== DBIRD complex subunit ZNF326 (znf326), Xenopus laevis ==

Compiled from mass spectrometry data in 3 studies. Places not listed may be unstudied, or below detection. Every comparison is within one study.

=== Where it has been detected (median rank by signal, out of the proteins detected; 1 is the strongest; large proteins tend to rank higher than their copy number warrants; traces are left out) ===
* oocytes; rank 3000 of 5100 (1 study)

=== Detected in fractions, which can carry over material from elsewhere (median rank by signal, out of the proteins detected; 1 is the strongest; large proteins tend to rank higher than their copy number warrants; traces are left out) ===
* egg extract, sucrose gradient fraction; rank 420 of 2000 (1 study)

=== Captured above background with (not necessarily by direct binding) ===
* SCAI-C antibody pull-down vs control IgG, in antibody pull-downs from Xenopus laevis egg extract: quantified only in SCAI-C (n=4)